## I1ML28 (H/ACA ribonucleoprotein complex subunit), Glycine max

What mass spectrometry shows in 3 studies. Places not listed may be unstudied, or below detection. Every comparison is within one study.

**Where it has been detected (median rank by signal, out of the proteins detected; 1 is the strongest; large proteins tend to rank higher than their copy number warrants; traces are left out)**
• alternative protein food [no. 1900 of 4300 (1 study)]
• seed [no. 2200 of 3500 (1 study)]
• leaf [no. 4900 of 7200 (1 study)]